**Proteins in the filtered culture supernatant of wild-type Anabaena (Nostoc) sp. PCC 7120 (rows 1–184 of 368)**

Anabaena sp. PCC 7120 is a filamentous, nitrogen-fixing cyanobacterium. Wild-type cultures were grown photoautotrophically in bicarbonate-supplemented BG11 medium to late exponential phase. The medium was then passed through 0.45 and 0.22 µm filters to remove cells, and the proteins left in the filtrate (the exoproteome) were concentrated for analysis. This fraction holds actively secreted proteins, outer membrane vesicle and cell-envelope material, and proteins released from cells that lysed.

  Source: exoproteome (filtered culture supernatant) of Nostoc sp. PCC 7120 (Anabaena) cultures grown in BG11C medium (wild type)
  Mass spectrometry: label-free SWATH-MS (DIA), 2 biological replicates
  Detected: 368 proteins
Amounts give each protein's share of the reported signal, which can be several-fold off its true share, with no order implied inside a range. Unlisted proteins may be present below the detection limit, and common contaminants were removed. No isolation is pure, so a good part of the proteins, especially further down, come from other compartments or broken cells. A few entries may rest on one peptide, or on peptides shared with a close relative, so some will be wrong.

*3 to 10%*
  all0070 Superoxide dismutase [Q8Z0M1]
  all3984 All3984 protein [Q8YQ51]
  alr4550 Uncharacterized protein alr4550 [Q8YNL5]
  nrtA Nitrate/nitrite binding protein NrtA [Q44292]

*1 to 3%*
  all1342 All1342 protein [Q8YX73]
  all3797 All3797 protein [Q8YQM3]
  all4499 All4499 protein [Q8YNR3]
  all5097 All5097 protein [Q8YM43]
  all7013 All7013 protein [Q8YLC2]
  all7611 All7611 protein [Q8ZSA0]
  alr1834 Alr1834 protein [Q8YVY4]
  alr2269 Alr2269 protein [Q8YUR6]

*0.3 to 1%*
  all0268 All0268 protein [Q8Z035]
  all0405 All0405 protein [Q8YZQ2]
  all1380 All1380 protein [Q8YX37]
  all1951 Substrate-binding protein of ABC transporter [Q8YVM4]
  all2358 Phosphonate ABC transport phosphonate binding component [Q8YUI8]
  all3179 All3179 protein [Q8YSB0]
  all4130 Binding protein of ABC transporter component [Q8YPR2]
  all4343 All4343 protein [Q8YP57]
  all4575 Phosphate-binding protein [Q8YNJ0]
  all7597 All7597 protein [Q8ZSB4]
  alr0092 N-acetylmuramoyl-L-alanine amidase [Q8Z0J9]
  alr0577 Peptidyl-prolyl cis-trans isomerase [Q8YZA2]
  alr0834 Porin major outer membrane protein [Q8YYL4]
  alr1520 Alr1520 protein [Q8YWT0]
  alr2313 Alr2313 protein [Q8YUM7]
  alr3411 Alr3411 protein [Q8YRN3]
  alr3608 Alr3608 protein [Q8YR42]
  alr5049 Alr5049 protein [Q8YM87]
  alr7326 Alr7326 protein [Q8YKH2]
  dapL1 LL-diaminopimelate aminotransferase 1 [Q8YM38]
  ndk Nucleoside diphosphate kinase [Q8YRP2]
  petF Ferredoxin-1 [P0A3C7]
  pgk Phosphoglycerate kinase [Q8YPR1]
  sodB Superoxide dismutase [Fe] [Q8YSZ1]

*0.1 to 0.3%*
  all0089 All0089 protein [Q8Z0K2]
  all1178 Two-component hybrid sensor and regulator [Q8YXN4]
  all1939 Processing proteinase [Q8YVN5]
  all1940 Protease [Q8YVN4]
  all2116 All2116 protein [Q8YV65]
  all2500 Carboxyl-terminal protease [Q8YU55]
  all3310 All3310 protein [Q8YRY2]
  all3786 All3786 protein [Q8YQN4]
  all3916 All3916 protein [Q8YQB7]
  all4539 L-sorbosone dehydrogenase [Q8YNM5]
  all4578 All4578 protein [Q8YNI7]
  all4869 All4869 protein [Q8YMR4]
  all4999 N-acetylmuramoyl-L-alanine amidase [Q8YMD5]
  all7598 All7598 protein [Q8ZSB3]
  all7607 All7607 protein [Q8ZSA4]
  alr0051 IMP dehydrogenase [Q8Z0N9]
  alr0093 N-acetylmuramoyl-L-alanine amidase [Q9L871]
  alr0114 Alr0114 protein [Q8Z0I2]
  alr1360 Alr1360 protein [Q8YX55]
  alr1370 Alr1370 protein [Q8YX47]
  alr1819 Alr1819 protein [Q8YVZ7]
  alr2117 Alr2117 protein [Q8YV64]
  alr2359 Alr2359 protein [Q8YUI7]
  alr2887 Alr2887 protein [Q8YT39]
  alr2954 Alr2954 protein [Q8YSX5]
  alr3539 Alr3539 protein [Q8YRA9]
  alr3932 Alr3932 protein [Q8YQA1]
  alr4979 Alr4979 protein [Q8YMF5]
  alr7169 L-amino acid oxidase [Q8YKW9]
  alr7233 Alr7233 protein [Q8YKR0]
  alr7345 Alr7345 protein [Q8YKF3]
  alr7346 Alr7346 protein [Q8YKF2]
  alr7384 Alr7384 protein [Q8YKB7]
  dpsA Nutrient stress-induced DNA-binding protein [Q8YQL3]
  fraH Protein FraH [P46017]
  glnA Glutamine synthetase [P00964]
  gor Glutathione reductase [P48638]
  ilvD Dihydroxy-acid dehydratase [Q8YTE6]
  petH Ferredoxin--NADP reductase [P58558]
  ppa Inorganic pyrophosphatase [P80562]
  purH Bifunctional purine biosynthesis protein PurH [Q8YSJ2]
  rbpE Putative RNA-binding protein RbpE [Q9WX37]
  rpe Ribulose-phosphate 3-epimerase [Q8YYR4]

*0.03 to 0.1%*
  adk1 Adenylate kinase 1 [Q8YPJ8]
  all0275 Glycerophosphoryl diester phosphodiesterase [Q8Z028]
  all0437 All0437 protein [Q8YZM0]
  all1738 Carboxyl-terminal protease [Q8YW78]
  all1783 All1783 protein [Q8YW33]
  all2108 All2108 protein [Q8YV73]
  all2110 All2110 protein [Q8YV71]
  all2277 All2277 protein [Q8YUQ8]
  all2303 Dihydroorotase [Q8YUN6]
  all2438 All2438 protein [Q8YUB4]
  all2736 All2736 protein [Q8YTI1]
  all2909 Metal-independent carbonic anhydrase [Q8YT18]
  all3325 All3325 protein [Q8YRW7]
  all3520 All3520 protein [Q8YRC8]
  all4464 3'-phosphoadenylylsulfate reductase [Q8YNU7]
  all7121 All7121 protein [Q8YL17]
  all7151 All7151 protein [Q8YKY7]
  all7187 All7187 protein [Q8YKV4]
  all7309 All7309 protein [Q8YKI8]
  all7614 All7614 protein [Q8ZS97]
  alr0140 Periplasmic oligopeptide-binding protein of oligopeptide ABC transporter [Q8Z0F7]
  alr1077 Alr1077 protein [Q8YXX9]
  alr1362 Alr1362 protein [Q8YX53]
  alr1548 Alr1548 protein [Q8YWQ6]
  alr1605 Alr1605 protein [Q8YWK8]
  alr1906 Alr1906 protein [Q8YVR8]
  alr2535 Branched-chain amino-acid ABC transport system periplasmic binding protein [Q8YU26]
  alr2927 Alr2927 protein [Q8YT00]
  alr3276 Alr3276 protein [Q8YS16]
  alr3345 Alr3345 protein [Q8YRU8]
  alr3720 Alr3720 protein [Q8YQU6]
  alr4448 Beta-xylanase [Q8YNW3]
  alr4637 Alr4637 protein [Q8YNC9]
  alr4740 Alr4740 protein [Q8YN30]
  alr4741 Alr4741 protein [Q8YN29]
  alr4745 Dihydrolipoyl dehydrogenase [Q8YN25]
  alr5055 Alr5055 protein [Q8YM81]
  alr7261 Endonuclease [Q8YKN2]
  apcA1 Allophycocyanin subunit alpha 1 [P80555]
  argJ2 Arginine biosynthesis bifunctional protein ArgJ 2 [Q8YPF9]
  asl2850 Asl2850 protein [Q8YT76]
  asl4098 Asl4098 protein [Q8YPU2]
  asr4549 Putative pterin-4-alpha-carbinolamine dehydratase [Q8YNL6]
  cpcA C-phycocyanin alpha subunit [P07121]
  cpcB C-phycocyanin beta subunit [P07120]
  cynS Cyanate hydratase [P58703]
  eno Enolase [Q8YRB0]
  ilvC Ketol-acid reductoisomerase (NADP(+)) [Q8YUM5]
  nucA Nuclease [P38446]
  pecA Phycoerythrocyanin alpha chain [P35796]
  pepA Probable cytosol aminopeptidase [Q8Z064]
  psaE Photosystem I reaction center subunit IV [P58575]
  psbO Photosystem II extrinsic protein O [P13907]
  purT Formate-dependent phosphoribosylglycinamide formyltransferase [Q8YXB6]
  sbpA Sulfate-binding protein [Q8YZY2]

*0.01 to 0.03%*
  all0157 All0157 protein [Q8Z0E1]
  all0351 All0351 protein [Q8YZV4]
  all0767 All0767 protein [Q8YYS9]
  all1027 Periplasmic sugar-binding protein of ABC transporter [Q8YY25]
  all1814 All1814 protein [Q8YW02]
  all1835 All1835 protein [Q8YVY3]
  all1958 All1958 protein [Q8YVL7]
  all2314 All2314 protein [Q8YUM6]
  all3292 All3292 protein [Q8YS00]
  all3324 All3324 protein [Q8YRW8]
  all3332 All3332 protein [Q8YRW0]
  all3541 All3541 protein [Q8YRA7]
  all3635 All3635 protein [Q8YR22]
  all3791 Ribonuclease D [Q8YQM9]
  all4295 All4295 protein [Q8YPA4]
  all5011 All5011 protein [Q8YMC3]
  all7633 All7633 protein [Q8ZS79]
  alr0359 Alr0359 protein [Q8YZU6]
  alr0474 Alr0474 protein [Q8YZI6]
  alr1534 Alr1534 protein [Q8YWS0]
  alr1960 Alr1960 protein [Q8YVL5]
  alr2060 Alr2060 protein [Q8YVB8]
  alr2202 Alr2202 protein [Q8YUX9]
  alr2479 Transcriptional regulator [Q8YU75]
  alr2947 Alr2947 protein [Q8YSY2]
  alr3090 Alr3090 protein [Q8YSJ5]
  alr3512 7,8-dihydroneopterin aldolase [Q8YRD6]
  alr3607 Alr3607 protein [Q8YR43]
  alr3818 Alr3818 protein [Q8YQK5]
  alr3871 4-alpha-glucanotransferase [Q8YQG0]
  alr4380 Delta-aminolevulinic acid dehydratase [Q8YP22]
  alr4552 Cysteine synthase [Q8YNL3]
  alr5361 Alr5361 protein [Q8YLE1]
  alr7312 Alr7312 protein [Q8YKI5]
  argF Ornithine carbamoyltransferase [Q8YMM6]
  asl0060 Asl0060 protein [Q8Z0N1]
  aspS Aspartate--tRNA(Asp/Asn) ligase [Q8YUB6]
  asr3053 Asr3053 protein [Q8YSN1]
  cbbL Ribulose bisphosphate carboxylase large chain [P00879]
  ccmK Carbon dioxide concentrating mechanism protein [Q8YYI0]
  cpcC Phycobilisome 32.1 kDa linker polypeptide, phycocyanin-associated, rod [P07123]
  fur Cell wall-binding protein Fur [Q7A2F4]
  glnB Nitrogen regulatory protein P-II [Q9L422]
  gltX Glutamate--tRNA ligase [Q8YS86]
  iacT Iron and copper transporter IacT [Q8YQ14]
  isiB Flavodoxin [P0A3D9]
  pdxJ Pyridoxine 5'-phosphate synthase [Q8Z080]
  psb28 Photosystem II reaction center Psb28 protein [Q8YYP5]
  psbU Photosystem II extrinsic protein U [Q8YXJ7]
  tal Transaldolase [P58561]

Many of the most abundant proteins belong to the cell envelope and periplasm: outer membrane porin-like proteins such as Alr4550, All4499, Omp85 (Alr2269) and the major porin Alr0834, and substrate-binding proteins of ABC transporters for nitrate/nitrite (NrtA), phosphate and phosphonate. Superoxide dismutases are also prominent, in line with earlier reports of antioxidant enzymes outside Anabaena cells, and an N-acetylmuramoyl-L-alanine amidase is present. Cytoplasmic proteins such as glutamine synthetase and ribosomal proteins appear at low levels and may come from a small amount of cell lysis.